## Transcription factor SOX-5 (SOX5), Homo sapiens

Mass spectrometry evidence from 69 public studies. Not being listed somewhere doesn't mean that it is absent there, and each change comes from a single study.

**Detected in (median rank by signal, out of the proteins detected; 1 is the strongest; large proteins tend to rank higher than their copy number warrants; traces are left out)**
- cortical plate	#370 of 2600 (1 study)
- MD55A3 cells	#950 of 7700 (1 study)
- diffuse intrinsic pontine glioma cells	#710 of 2600 (1 study)
- K029A cells	#1400 of 6300 (1 study)
- A375 cells	#1600 of 6100 (11 studies, middle half 1300 to 2600)
- cartilage chondrocytes	#1300 of 3100 (1 study)
- articular chondrocytes	#2000 of 7200 (1 study)
- ventricular zone	#1300 of 2600 (1 study)
- melanoma cells	#2400 of 7400 (1 study)
- neural progenitor cells	#2100 of 5700 (1 study)
- double-positive cells	#2300 of 5800 (1 study)
- neurons	#2400 of 5800 (1 study)
- frontal lobe	#1800 of 2900 (1 study)
- A375R cells	#2500 of 5600 (1 study)
- telencephalic organoids	#2700 of 5900 (1 study)
- stem cell-derived islets	#2500 of 4700 (1 study)
- GSC456 glioblastoma stem cells	#3000 of 7000 (1 study)
- synovial membrane	#3200 of 7000 (1 study)
- cerebral organoids	#3700 of 7300 (2 studies, 3300 to 4200)
- cortical organoids	#3400 of 6100 (1 study)
- iPSC-derived retinal pigment epithelium	#3900 of 7600 (1 study)
- HEK293T cells	#4400 of 8100 (3 studies, 2100 to 4700)
- induced neurons	#4500 of 8100 (2 studies, 2800 to 6100)
- Ramos cells	#4200 of 6800 (1 study)
- iPSC-derived astrocytes (Homo sapiens with JC polyomavirus)	#4600 of 7600 (1 study)
- HAP1 cells	#4700 of 7200 (5 studies, 2200 to 6000)
- SK-MEL-28 cells	#5700 of 11000 (1 study)
- iPSC-derived neuronal cells	#4800 of 7600 (1 study)
- HepG2 cells	#5000 of 7700 (3 studies, 4500 to 5400)
- lymphoma cell lines	#5500 of 9100 (1 study)
- WM239A cells	#5000 of 7200 (1 study)
- lentoid bodies	#5600 of 8700 (1 study)
- HEK293 cells	#5900 of 8700 (1 study)

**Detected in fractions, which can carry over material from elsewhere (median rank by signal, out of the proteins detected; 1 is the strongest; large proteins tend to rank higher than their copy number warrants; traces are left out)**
- fetal cortex cerebroids, soluble ECM fraction	#490 of 2800 (1 study)
- HD-MB03 cells, nucleus	#620 of 2200 (1 study)

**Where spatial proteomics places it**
- nucleus	HEK293 cells

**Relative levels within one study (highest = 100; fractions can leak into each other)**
- central nervous system cancer cell lines 100, skin cancer cell lines 94, autonomic ganglia cancer cell lines 83, liver cancer cell lines 42, down to lung cancer cell lines 23
- MOLT-17 cells 100, MHH-CALL-3 cells 52, KOPN-8 cells 42, MOLT-16 cells 40, down to ALL-SIL cells 11
- fractions of neural stem cells: nucleus 100, whole 39, cytosol 27

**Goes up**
- cortical organoids (IDMA medium) vs undifferentiated iPSCs, in 10-week cortical organoids differentiated from human induced pluripotent stem cells vs human induced pluripotent stem cells (UCLiOO017-A-1 line): 4.8× (n=3)
- embryoid body differentiation vs undifferentiated stem cells, in embryoid bodies differentiated from human H9 embryonic stem cells vs human H9 embryonic stem cells: 2.2× (n=3)
- day 2 vs day 0 of neuronal differentiation, in H9 human embryonic stem cells differentiating into induced neurons by NGN2 induction: 3× (n=2)
- day 4 vs day 0 of neuronal differentiation, in H9 human embryonic stem cells differentiating into induced neurons by NGN2 induction: 6.1× (n=2)
- day 6 vs day 0 of neuronal differentiation, in H9 human embryonic stem cells differentiating into induced neurons by NGN2 induction: 9.2× (n=2)
- day 8 vs day 0 of neuronal differentiation, in H9 human embryonic stem cells differentiating into induced neurons by NGN2 induction: 4.3× (n=2); this study has 2 more such comparisons
- day 3 of neuronal differentiation vs undifferentiated iPSCs, in human KOLF2.1J iPSCs differentiated into neurons in culture: 12× (n=5)
- day 7 of neuronal differentiation vs undifferentiated iPSCs, in human KOLF2.1J iPSCs differentiated into neurons in culture: 3.6× (n=5)
- day 14 of neuronal differentiation vs undifferentiated iPSCs, in human KOLF2.1J iPSCs differentiated into neurons in culture: 4.8× (n=5)
- day 28 of neuronal differentiation vs undifferentiated iPSCs, in human KOLF2.1J iPSCs differentiated into neurons in culture: 6.2× (n=5)
- day 3 vs day 0 of doxycycline-induced NGN3 differentiation, in human NGN3-inducible iPSC-derived neurons (NGN3m line) differentiated in culture: quantified only in Day 3 (n=3)
- pitavastatin (24 h) vs DMSO, in BRAF-inhibitor resistant cells, in human K029A melanoma cells: 1.7× (n=3)
- day 60 vs day 40, in intact dorsal forebrain-enriched telencephalic organoids grown from human H9 embryonic stem cells: 1.7× (n=3)

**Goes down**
- auranofin vs untreated control, in human A375 melanoma cells: 2.4× (n=3)
- riboflavin-deficient vs 1 µM riboflavin medium, 144 h, in human A375 melanoma cells: 1.8× (n=5)
- CR-1-31-B (10 nM, 36 h) vs DMSO, in human A375 melanoma cells: 2.1× (n=4)
- CR-1-31-B (10 nM, 36 h) vs DMSO, in BRAF-inhibitor-resistant human A375R melanoma cells selected with PLX4032: 2.2× (n=4)
- BRAF-inhibitor-resistant A375R vs parental A375, both DMSO-treated, in BRAF-inhibitor-resistant human A375R melanoma cells selected with PLX4032 vs human A375 melanoma cells: 1.7× (n=4)
- prototypic OROV BeAn infection vs mock, in brain organoids derived from human induced pluripotent stem cells: 3.5× (n=3)
- YRDC knockdown vs control knockdown, both in high threonine medium, in human GSC456 glioblastoma stem cells: 1.4× (n=4)
- chronic heat stress 39 °C for 1 day vs 37 °C, wild type, in human HEK293T cells: 1.6× (n=3)
- MG132 vs DMSO in complete medium, in human HEK293T cells: 1.5× (n=4)
- MLN4924 vs DMSO in complete medium, in human HEK293T cells: 1.6× (n=4)
- MG132 vs DMSO in cysteine-free medium, in human HEK293T cells: 1.9× (n=4)
- ATG12 knockout vs wild type, in day-12 induced neurons derived from human H9 embryonic stem cells: 1.7× (n=3)
- ATG12 knockout vs wild type, in human H9 embryonic stem cell-derived induced neurons at day 20 of differentiation: 1.4× (n=4)
- pitavastatin plus GGPP vs pitavastatin alone, in BRAF-inhibitor resistant cells, in human K029A melanoma cells: 2.1× (n=3)
- IFNγ (250 U/ml, 48 h) vs untreated, in human MD55A3 melanoma cells: 3.7× (n=2)
- day 8 vs day 0 of neuronal induction, 2D culture, in human ReNcell neural stem cells differentiated into neurons: 1.4× (n=2)
- day 18 vs day 0 of neuronal induction, 2D culture, in human ReNcell neural stem cells differentiated into neurons: 2× (n=2)
- day 18 vs day 0 of neuronal induction, 3D culture, in human ReNcell neural stem cells differentiated into neurons: 1.7× (n=2)
- day 90 vs day 60, in intact dorsal forebrain-enriched telencephalic organoids grown from human H9 embryonic stem cells: 1.8× (n=3)
- day 120 vs day 90, in intact dorsal forebrain-enriched telencephalic organoids grown from human H9 embryonic stem cells: 1.5× (n=3)
- temozolomide for 3 days vs untreated, in human U251 glioblastoma cells under continuous temozolomide treatment: 1.6× (n=5)
- temozolomide for 6 days vs untreated, in human U251 glioblastoma cells under continuous temozolomide treatment: 2× (n=5)
- temozolomide for 10 days vs untreated, in human U251 glioblastoma cells under continuous temozolomide treatment: 2× (n=5)
- temozolomide for 13 days vs untreated, in human U251 glioblastoma cells under continuous temozolomide treatment: 1.5× (n=5)
- temozolomide for 21 days vs untreated, in human U251 glioblastoma cells under continuous temozolomide treatment: 2.3× (n=5)

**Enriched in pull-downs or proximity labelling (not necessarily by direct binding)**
- N-terminal miniTurbo-SOX10 pull-down vs NLS-miniTurbo control, in streptavidin pull-downs of biotinylated proteins from human A375 melanoma cells expressing miniTurbo-tagged SOX10 vs streptavidin pull-downs of biotinylated proteins from human A375 melanoma cells expressing nuclear-localized miniTurbo: 3.6× (n=3)
- BirA-RAD18 vs BirA control, both UV-exposed with biotin, in streptavidin pull-downs from human HEK-293 cells expressing AP-ubiquitin and BirA constructs: 2.2× (n=3)
- MAFG miniTurbo pull-down (DMSO) vs NLS-miniTurbo control, in streptavidin pull-downs of biotinylated proteins from human HEK293T cells expressing miniTurbo fusions: quantified only in MAFG DMSO (n=2)
- ZNF746 miniTurbo pull-down (DMSO) vs NLS-miniTurbo control, in streptavidin pull-downs of biotinylated proteins from human HEK293T cells expressing miniTurbo fusions: quantified only in ZNF746 DMSO (n=3)
- TurboID-MAFG proximity labeling vs TurboID-NLS control, in streptavidin pull-downs of biotinylated proteins from human WM164 melanoma cells expressing TurboID: 3.8× (n=3)

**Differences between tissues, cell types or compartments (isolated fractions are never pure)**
- cortical plate vs ventricular zone, in microdissected layers of human developing neocortex: 4.3× higher (n=4, technical repeats)
- nuclear fraction vs cytoplasmic fraction, in Homo sapiens HEK293F cells: quantified only in nucleus input (n=4)
- nucleus vs whole cell input, in human neural stem cells: 2.5× higher (n=4)
- nucleus vs cytosol, in human neural stem cells: 3.2× higher (n=4)
- hSYN1::dTomato+ neurons vs SOX2::EGFP+ progenitors at day 60, in Homo sapiens: 2.6× higher (n=3)
- hSYN1::dTomato+ neurons vs SOX2::EGFP+ progenitors at day 90, in Homo sapiens: 1.4× higher (n=3)

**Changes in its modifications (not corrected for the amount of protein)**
- S126 phosphorylation (P35711): 4 days vs 0 min of differentiation, in human pluripotent stem cells differentiating into cerebral organoids: 2× higher (n=4)
- S126 phosphorylation (P35711): 8 days vs 0 min of differentiation, in human pluripotent stem cells differentiating into cerebral organoids: 2.3× higher (n=4)
- S138 phosphorylation (P35711): 10% serum (10 min) vs untreated, in human ML-1 cells: 2.2× higher (n=4)
- S21 phosphorylation (P35711): 10% serum (10 min) vs untreated, in human cardiac myocytes (HCM) in culture: 3.4× lower (n=4)
- S21 phosphorylation (P35711): 4 days vs 0 min of differentiation, in human pluripotent stem cells differentiating into cerebral organoids: 3.2× higher (n=4)
- S21 phosphorylation (P35711): 8 days vs 0 min of differentiation, in human pluripotent stem cells differentiating into cerebral organoids: 3.4× higher (n=4)
- S370 phosphorylation (P35711): 1 day vs 0 min of differentiation, in human pluripotent stem cells differentiating into cerebral organoids: 1.6× higher (n=4)
- S370 phosphorylation (P35711): 4 days vs 0 min of differentiation, in human pluripotent stem cells differentiating into cerebral organoids: 3.7× higher (n=4)
- S370 phosphorylation (P35711): 8 days vs 0 min of differentiation, in human pluripotent stem cells differentiating into cerebral organoids: 3.6× higher (n=4)
- S382 phosphorylation (P35711): 1 day vs 0 min of differentiation, in human pluripotent stem cells differentiating into cerebral organoids: 1.8× higher (n=4)
- S382 phosphorylation (P35711): 4 days vs 0 min of differentiation, in human pluripotent stem cells differentiating into cerebral organoids: 4.3× higher (n=4)
- S382 phosphorylation (P35711): 8 days vs 0 min of differentiation, in human pluripotent stem cells differentiating into cerebral organoids: 4.9× higher (n=4)
- S424 phosphorylation (P35711): Prostetin (250 nM, 1 h) vs DMSO, both stimulated with bFGF, in human D425 medulloblastoma cells: 1.9× lower (n=3)
- S439 phosphorylation (P35711): 10% serum (10 min) vs untreated, in human HaCaT cells: 8.7× higher (n=4)
- S439 phosphorylation (P35711): 10% serum (10 min) vs untreated, in human ML-1 cells: 3.6× higher (n=4)
- S439 phosphorylation (P35711): 1 day vs 0 min of differentiation, in human pluripotent stem cells differentiating into cerebral organoids: 1.5× higher (n=4)
- S439 phosphorylation (P35711): 4 days vs 0 min of differentiation, in human pluripotent stem cells differentiating into cerebral organoids: 3× higher (n=4)
- S439 phosphorylation (P35711): 8 days vs 0 min of differentiation, in human pluripotent stem cells differentiating into cerebral organoids: 3.5× higher (n=4)
- T131 phosphorylation (P35711): MRTX1257 (72 h) vs DMSO, in human NCI-H358 lung cancer cells: 1.3× higher (n=4)
- T131 phosphorylation (P35711): 1 day vs 0 min of differentiation, in human pluripotent stem cells differentiating into cerebral organoids: 1.9× higher (n=4)
- T131 phosphorylation (P35711): 4 days vs 0 min of differentiation, in human pluripotent stem cells differentiating into cerebral organoids: 4.8× higher (n=4)
- T131 phosphorylation (P35711): 8 days vs 0 min of differentiation, in human pluripotent stem cells differentiating into cerebral organoids: 5.6× higher (n=4)